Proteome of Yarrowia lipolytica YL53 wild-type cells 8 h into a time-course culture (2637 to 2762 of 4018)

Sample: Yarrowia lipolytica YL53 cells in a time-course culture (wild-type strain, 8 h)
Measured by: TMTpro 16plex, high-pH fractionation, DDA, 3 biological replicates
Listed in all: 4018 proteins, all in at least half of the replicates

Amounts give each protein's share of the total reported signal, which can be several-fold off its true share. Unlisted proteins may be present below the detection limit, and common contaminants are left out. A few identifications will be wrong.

YALI_CBS10739_E008150.1 (Note:Similar to CYCP1-1 Cyclin-P1-1 (Oryza sativa subsp. japonica)); 51 ppm
YALI_CBS10739_A001630.1 (Note:Similar to MAK5 ATP-dependent RNA helicase MAK5 (Meyerozyma guilliermondii (strain ATCC 6260 / CBS 566 / DSM 6381 / JCM 1539 / NBRC 10279 / NRRL Y-324))); 51 ppm
YALI_CBS10739_C004490.1 (Note:Protein of unknown function); 51 ppm
YALI_CBS10739_C003370.1 (Note:Similar to SPAC1071.11 Uncharacterized protein C1071.11 (Schizosaccharomyces pombe (strain 972 / ATCC 24843))); 51 ppm
YALI_CBS10739_A006440.1 (Note:Similar to DAP1 Damage response protein 1 (Saccharomyces cerevisiae (strain ATCC 204508 / S288c))); 51 ppm
YALI_CBS10739_C002080.1 (Note:Protein of unknown function); 51 ppm
YALI_CBS10739_D011210.1 (Note:Similar to EAF1 Chromatin modification-related protein EAF1 (Yarrowia lipolytica (strain CLIB 122 / E 150))); 51 ppm
YALI_CBS10739_B001000.1 (Note:Similar to ZRG17 Protein ZRG17 (Saccharomyces cerevisiae (strain ATCC 204508 / S288c))); 51 ppm
YALI_CBS10739_D010430.1 (Note:Similar to SPAC823.07 Protein PER1 homolog (Schizosaccharomyces pombe (strain 972 / ATCC 24843))); 50 ppm
YALI_CBS10739_E005570.1 (Note:Similar to YPR003C Putative sulfate transporter YPR003C (Saccharomyces cerevisiae (strain ATCC 204508 / S288c))); 50 ppm
YALI_CBS10739_C000320.1 (Note:Similar to SOD2 Na(+)/H(+) antiporter 1 (Zygosaccharomyces rouxii)); 50 ppm
YALI_CBS10739_B005430.1 (Note:Protein of unknown function); 50 ppm
YALI_CBS10739_F003440.1 (Note:Protein of unknown function); 50 ppm
YALI_CBS10739_E010660.1 (Note:Protein of unknown function); 50 ppm
YALI_CBS10739_C010960.1 (Note:Similar to 4-sulfomuconolactone hydrolase (Hydrogenophaga intermedia)); 50 ppm
YALI_CBS10739_E004210.1 (Note:Similar to SPAC1B3.02c Transcription elongation factor 1 homolog (Schizosaccharomyces pombe (strain 972 / ATCC 24843))); 50 ppm
YALI_CBS10739_E004250.1 (Note:Protein of unknown function); 50 ppm
YALI_CBS10739_A002490.1 (Note:Similar to RPA12 DNA-directed RNA polymerase I subunit RPA12 (Saccharomyces cerevisiae (strain ATCC 204508 / S288c))); 50 ppm
YALI_CBS10739_C004940.1 (Note:Similar to SCO2848 UPF0303 protein SCO2848 (Streptomyces coelicolor (strain ATCC BAA-471 / A3(2) / M145))); 50 ppm
YALI_CBS10739_F006630.1 (Note:Similar to NOB1 20S-pre-rRNA D-site endonuclease NOB1 (Saccharomyces cerevisiae (strain ATCC 204508 / S288c))); 50 ppm
YALI_CBS10739_A000460.1 (Note:Similar to MET1 Uroporphyrinogen-III C-methyltransferase (Saccharomyces cerevisiae (strain ATCC 204508 / S288c))); 50 ppm
YALI_CBS10739_F007710.1 (Note:Protein of unknown function); 50 ppm
YALI_CBS10739_F003450.1 (Note:Protein of unknown function); 50 ppm
YALI_CBS10739_E009900.1 (Note:Similar to brf1 Transcription factor IIIB 60 kDa subunit (Schizosaccharomyces pombe (strain 972 / ATCC 24843))); 50 ppm
YALI_CBS10739_E013600.1 (Note:Similar to NCE103 Carbonic anhydrase (Candida albicans (strain SC5314 / ATCC MYA-2876))); 50 ppm
YALI_CBS10739_E001130.1 (Note:Similar to SPBC3B9.05 Uncharacterized protein C3B9.05 (Schizosaccharomyces pombe (strain 972 / ATCC 24843))); 50 ppm
YALI_CBS10739_F000430.1 (Note:Similar to CDC9 DNA ligase 1 (Saccharomyces cerevisiae (strain ATCC 204508 / S288c))); 50 ppm
YALI_CBS10739_A002700.1 (Note:Similar to BUD16 Putative pyridoxal kinase BUD16 (Saccharomyces cerevisiae (strain ATCC 204508 / S288c))); 49 ppm
YALI_CBS10739_C007370.1 (Note:Similar to gyp1 GTPase-activating protein gyp1 (Schizosaccharomyces pombe (strain 972 / ATCC 24843))); 49 ppm
YALI_CBS10739_C011640.1 (Note:Protein of unknown function); 49 ppm
YALI_CBS10739_C009670.1 (Note:Protein of unknown function); 49 ppm
YALI_CBS10739_D006670.1 (Note:Similar to pmp3 Plasma membrane proteolipid 3 (Schizosaccharomyces pombe (strain 972 / ATCC 24843))); 49 ppm
YALI_CBS10739_C000770.1 (Note:Similar to SQT1 Ribosome assembly protein SQT1 (Saccharomyces cerevisiae (strain ATCC 204508 / S288c))); 49 ppm
YALI_CBS10739_E004120.1 (Note:Similar to VPH1 V-type proton ATPase subunit a, vacuolar isoform (Saccharomyces cerevisiae (strain ATCC 204508 / S288c))); 49 ppm
YALI_CBS10739_C010300.1 (Note:Similar to POLD4 DNA polymerase delta subunit 4 (Bos taurus)); 49 ppm
YALI_CBS10739_D005470.1 (Note:Similar to ARP6 Actin-like protein ARP6 (Yarrowia lipolytica (strain CLIB 122 / E 150))); 49 ppm
YALI_CBS10739_C001490.1 (Note:Protein of unknown function); 49 ppm
YALI_CBS10739_E014110.1 (Note:Similar to PGR Protein PGR (Arabidopsis thaliana)); 49 ppm
YALI_CBS10739_B000680.1 (Note:Similar to AIMP1 Aminoacyl tRNA synthase complex-interacting multifunctional protein 1 (Cricetulus griseus)); 49 ppm
YALI_CBS10739_E016030.1 (Note:Similar to rnc1 RNA-binding protein rnc1 (Schizosaccharomyces pombe (strain 972 / ATCC 24843))); 49 ppm
YALI_CBS10739_A001040.1 (Note:Similar to HUB1 Ubiquitin-like modifier HUB1 (Debaryomyces hansenii (strain ATCC 36239 / CBS 767 / BCRC 21394 / JCM 1990 / NBRC 0083 / IGC 2968))); 49 ppm
YALI_CBS10739_C004670.1 (Note:Similar to MNR2 Manganese resistance protein MNR2 (Saccharomyces cerevisiae (strain ATCC 204508 / S288c))); 49 ppm
YALI_CBS10739_F000700.1 (Note:Similar to bglI Probable beta-glucosidase I (Aspergillus fumigatus (strain CBS 144.89 / FGSC A1163 / CEA10))); 49 ppm
YALI_CBS10739_D003180.1 (Note:Similar to RPC31 DNA-directed RNA polymerase III subunit RPC7 (Saccharomyces cerevisiae (strain ATCC 204508 / S288c))); 49 ppm
YALI_CBS10739_B002860.1 (Note:Similar to SPAC4G9.04c Uncharacterized protein C4G9.04c (Schizosaccharomyces pombe (strain 972 / ATCC 24843))); 49 ppm
YALI_CBS10739_A001930.1 (Note:Protein of unknown function); 48 ppm
YALI_CBS10739_E008610.1 (Note:Similar to ckb-2 Casein kinase II subunit beta-2 (Neurospora crassa (strain ATCC 24698 / 74-OR23-1A / CBS 708.71 / DSM 1257 / FGSC 987))); 48 ppm
YALI_CBS10739_E015600.1 (Note:Similar to TFA1 Transcription initiation factor IIE subunit alpha (Saccharomyces cerevisiae (strain ATCC 204508 / S288c))); 48 ppm
YALI_CBS10739_B001680.1 (Note:Protein of unknown function); 48 ppm
YALI_CBS10739_E016240.1 (Note:Similar to PFK26 6-phosphofructo-2-kinase 1 (Saccharomyces cerevisiae (strain ATCC 204508 / S288c))); 48 ppm
YALI_CBS10739_E004570.1 (Note:Similar to usp101 U1 small nuclear ribonucleoprotein 70 kDa homolog (Schizosaccharomyces pombe (strain 972 / ATCC 24843))); 48 ppm
YALI_CBS10739_D003360.1 (Note:Similar to URC1 Putative GTP cyclohydrolase URC1 (Lachancea kluyveri)); 48 ppm
YALI_CBS10739_E008010.1 (Note:Similar to Psmd9 26S proteasome non-ATPase regulatory subunit 9 (Mus musculus)); 48 ppm
YALI_CBS10739_C003460.1 (Note:Similar to SPBC9B6.11c Probable RNA exonuclease C9B6.11c (Schizosaccharomyces pombe (strain 972 / ATCC 24843))); 48 ppm
YALI_CBS10739_E016050.1 (Note:Similar to LUC7 Protein LUC7 (Saccharomyces cerevisiae (strain ATCC 204508 / S288c))); 48 ppm
YALI_CBS10739_A004320.1 (Note:Protein of unknown function); 48 ppm
YALI_CBS10739_D004020.1 (Note:Similar to SFH1 Chromatin structure-remodeling complex subunit SFH1 (Yarrowia lipolytica (strain CLIB 122 / E 150))); 48 ppm
YALI_CBS10739_F006220.1 (Note:Similar to CNTE1 Acyl-CoA hydrolase 1 (Arabidopsis thaliana)); 48 ppm
YALI_CBS10739_D006020.1 (Note:Similar to UBX3 UBX domain-containing protein 3 (Saccharomyces cerevisiae (strain ATCC 204508 / S288c))); 48 ppm
YALI_CBS10739_A005230.1 (Note:Similar to ycjY Uncharacterized protein YcjY (Escherichia coli (strain K12))); 48 ppm
YALI_CBS10739_C001300.1 (Note:Protein of unknown function); 48 ppm
YALI_CBS10739_B002690.1 (Note:Similar to taf2 Transcription initiation factor TFIID subunit 2 (Schizosaccharomyces pombe (strain 972 / ATCC 24843))); 48 ppm
YALI_CBS10739_F000780.1 (Note:Similar to SEL1L Protein sel-1 homolog 1 (Homo sapiens)); 48 ppm
YALI_CBS10739_F007680.1 (Note:Similar to ATP10 Mitochondrial ATPase complex subunit ATP10 (Candida glabrata (strain ATCC 2001 / BCRC 20586 / JCM 3761 / NBRC 0622 / NRRL Y-65 / CBS 138))); 48 ppm
YALI_CBS10739_D003940.1 (Note:Similar to ero-1 Endoplasmic reticulum oxidoreductin-1 (Neurospora crassa (strain ATCC 24698 / 74-OR23-1A / CBS 708.71 / DSM 1257 / FGSC 987))); 48 ppm
YALI_CBS10739_E015720.1 (Note:Similar to prp39 Pre-mRNA-processing factor 39 (Schizosaccharomyces pombe (strain 972 / ATCC 24843))); 48 ppm
YALI_CBS10739_E003670.1 (Note:Similar to PHO23 Transcriptional regulatory protein PHO23 (Saccharomyces cerevisiae (strain ATCC 204508 / S288c))); 48 ppm
YALI_CBS10739_E003650.1 (Note:Similar to dad-1 Dolichyl-diphosphooligosaccharide--protein glycosyltransferase subunit dad-1 (Caenorhabditis elegans)); 48 ppm
YALI_CBS10739_A001240.1 (Note:Similar to VCL1 Protein VACUOLELESS1 (Arabidopsis thaliana)); 48 ppm
VTS1 (Note:Similar to VTS1 RNA-binding protein VTS1 (Yarrowia lipolytica (strain CLIB 122 / E 150))); 48 ppm
YALI_CBS10739_F008280.1 (Note:Similar to DOP1 Protein DOP1 (Saccharomyces cerevisiae (strain ATCC 204508 / S288c))); 48 ppm
YALI_CBS10739_C004930.1 (Note:Protein of unknown function); 48 ppm
YALI_CBS10739_C006780.1 (Note:Similar to snu66 U4/U6.U5 tri-snRNP-associated protein snu66 (Schizosaccharomyces pombe (strain 972 / ATCC 24843))); 48 ppm
YALI_CBS10739_C009620.1 (Note:Similar to pheA Bifunctional chorismate mutase/prephenate dehydratase (Haemophilus influenzae (strain ATCC 51907 / DSM 11121 / KW20 / Rd))); 48 ppm
YALI_CBS10739_C004140.1 (Note:Protein of unknown function); 47 ppm
YALI_CBS10739_F006890.1 (Note:Similar to cog-6 Conserved oligomeric Golgi complex subunit 6 (Neurospora crassa (strain ATCC 24698 / 74-OR23-1A / CBS 708.71 / DSM 1257 / FGSC 987))); 47 ppm
YALI_CBS10739_A001800.1; 47 ppm
YALI_CBS10739_E017400.1 (Note:Similar to CLP1 mRNA cleavage and polyadenylation factor CLP1 (Yarrowia lipolytica (strain CLIB 122 / E 150))); 47 ppm
YALI_CBS10739_C008930.1 (Note:Similar to UPC2 Sterol uptake control protein 2 (Candida albicans (strain SC5314 / ATCC MYA-2876))); 47 ppm
YALI_CBS10739_C008230.1 (Note:Similar to taf5 Transcription initiation factor TFIID subunit 5 (Schizosaccharomyces pombe (strain 972 / ATCC 24843))); 47 ppm
YALI_CBS10739_D011000.1 (Note:Similar to SMF3 Iron transporter SMF3 (Saccharomyces cerevisiae (strain ATCC 204508 / S288c))); 47 ppm
YALI_CBS10739_B004120.1 (Note:Protein of unknown function); 47 ppm
YALI_CBS10739_C010060.1 (Note:Protein of unknown function); 47 ppm
YALI_CBS10739_C008060.1 (Note:Similar to C50D2.5 Splicing factor 3B subunit 6-like protein (Caenorhabditis elegans)); 47 ppm
YALI_CBS10739_D004540.1 (Note:Protein of unknown function); 47 ppm
YALI_CBS10739_C006690.1 (Note:Similar to EAF7 Chromatin modification-related protein EAF7 (Yarrowia lipolytica (strain CLIB 122 / E 150))); 47 ppm
YALI_CBS10739_C000990.1 (Note:Protein of unknown function); 47 ppm
YALI_CBS10739_F002520.1 (Note:Similar to DEP1 Transcriptional regulatory protein DEP1 (Saccharomyces cerevisiae (strain ATCC 204508 / S288c))); 47 ppm
YALI_CBS10739_E011450.1 (Note:Similar to AOS1 DNA damage tolerance protein RHC31 (Saccharomyces cerevisiae (strain ATCC 204508 / S288c))); 47 ppm
YALI_CBS10739_F007360.1 (Note:Similar to RRP8 25S rRNA (adenine(645)-N(1))-methyltransferase (Saccharomyces cerevisiae (strain ATCC 204508 / S288c))); 47 ppm
TRP1; 47 ppm
YALI_CBS10739_B004110.1 (Note:Similar to GCN3 Translation initiation factor eIF2B subunit alpha (Saccharomyces cerevisiae (strain ATCC 204508 / S288c))); 47 ppm
YALI_CBS10739_B006280.1 (Note:Protein of unknown function); 47 ppm
YALI_CBS10739_F000580.1 (Note:Similar to YPR011C Uncharacterized mitochondrial carrier YPR011C (Saccharomyces cerevisiae (strain ATCC 204508 / S288c))); 47 ppm
YALI_CBS10739_F000070.1 (Note:Protein of unknown function); 47 ppm
YALI_CBS10739_B003850.1 (Note:Similar to GAP2 General amino-acid permease GAP2 (Candida albicans (strain SC5314 / ATCC MYA-2876))); 47 ppm
YALI_CBS10739_B004940.1 (Note:Protein of unknown function); 47 ppm
YALI_CBS10739_E002440.1 (Note:Protein of unknown function); 47 ppm
YALI_CBS10739_E015440.1 (Note:Similar to FMP10 Uncharacterized mitochondrial membrane protein FMP10 (Saccharomyces cerevisiae (strain ATCC 204508 / S288c))); 47 ppm
YALI_CBS10739_B001610.1 (Note:Similar to DUR3 Urea active transporter (Saccharomyces cerevisiae (strain ATCC 204508 / S288c))); 47 ppm
YALI_CBS10739_F004200.1 (Note:Protein of unknown function); 47 ppm
YALI_CBS10739_E007290.1 (Note:Similar to IDE Insulin-degrading enzyme (Bos taurus)); 47 ppm
YALI_CBS10739_F002030.1 (Note:Similar to MCM2 DNA replication licensing factor MCM2 (Saccharomyces cerevisiae (strain ATCC 204508 / S288c))); 46 ppm
YALI_CBS10739_F004990.1 (Note:Similar to DET1 Broad-range acid phosphatase DET1 (Saccharomyces cerevisiae (strain ATCC 204508 / S288c))); 46 ppm
YALI_CBS10739_B003490.1 (Note:Similar to BUD3 Bud site selection protein 3 homolog (Eremothecium gossypii (strain ATCC 10895 / CBS 109.51 / FGSC 9923 / NRRL Y-1056))); 46 ppm
YALI_CBS10739_A006370.1 (Note:Protein of unknown function); 46 ppm
YALI_CBS10739_D001500.1 (Note:Protein of unknown function); 46 ppm
YALI_CBS10739_C011010.1 (Note:Similar to GPI16 GPI transamidase component GPI16 (Saccharomyces cerevisiae (strain ATCC 204508 / S288c))); 46 ppm
YALI_CBS10739_F005430.1 (Note:Protein of unknown function); 46 ppm
YALI_CBS10739_E004130.1 (Note:Similar to STB2 Protein STB2 (Saccharomyces cerevisiae (strain ATCC 204508 / S288c))); 46 ppm
RPC82 (Note:Similar to RPC82 DNA-directed RNA polymerase III subunit RPC3 (Yarrowia lipolytica (strain CLIB 122 / E 150))); 46 ppm
YALI_CBS10739_F001910.1 (Note:Similar to ERG7 Lanosterol synthase (Candida albicans (strain SC5314 / ATCC MYA-2876))); 46 ppm
YALI_CBS10739_E007530.1 (Note:Similar to ERT1-1 Transcription activator of gluconeogenesis ERT1-1 (Yarrowia lipolytica (strain CLIB 122 / E 150))); 46 ppm
LOC1 (Note:Similar to LOC1 60S ribosomal subunit assembly/export protein LOC1 (Yarrowia lipolytica (strain CLIB 122 / E 150))); 46 ppm
YALI_CBS10739_C009410.1 (Note:Protein of unknown function); 46 ppm
YALI_CBS10739_C001280.1 (Note:Similar to MPC3 Mitochondrial pyruvate carrier 3 (Saccharomyces cerevisiae (strain ATCC 204508 / S288c))); 46 ppm
YALI_CBS10739_C009710.1 (Note:Similar to mtq1 Probable MRF1 mitochondrial N(5)-glutamine methyltransferase mtq1 (Schizosaccharomyces pombe (strain 972 / ATCC 24843))); 46 ppm
YALI_CBS10739_F007500.1 (Note:Similar to HPC2 Histone promoter control protein 2 (Saccharomyces cerevisiae (strain ATCC 204508 / S288c))); 46 ppm
YALI_CBS10739_F008100.1 (Note:Similar to rlmA MADS-box transcription factor rlmA (Aspergillus fumigatus (strain CBS 144.89 / FGSC A1163 / CEA10))); 46 ppm
YALI_CBS10739_E010980.1 (Note:Protein of unknown function); 46 ppm
YALI_CBS10739_F006830.1 (Note:Similar to Rtt109 Histone acetyltransferase Rtt109 (Pneumocystis carinii)); 46 ppm
YALI_CBS10739_D001860.1 (Note:Similar to MTG2 GTPase MTG2, mitochondrial (Saccharomyces cerevisiae (strain ATCC 204508 / S288c))); 46 ppm
YALI_CBS10739_D003280.1 (Note:Similar to dgat1 Diacylglycerol O-acyltransferase 1 (Dictyostelium discoideum)); 46 ppm
YALI_CBS10739_E011790.1 (Note:Similar to KELP RNA polymerase II transcriptional coactivator KELP (Arabidopsis thaliana)); 46 ppm
YALI_CBS10739_C009330.1 (Note:Similar to AIM25 Altered inheritance rate of mitochondria protein 25 (Saccharomyces cerevisiae (strain ATCC 204508 / S288c))); 46 ppm
YALI_CBS10739_D003560.1 (Note:Similar to SPBC9B6.07 Ribosomal RNA-processing protein 1 homolog (Schizosaccharomyces pombe (strain 972 / ATCC 24843))); 46 ppm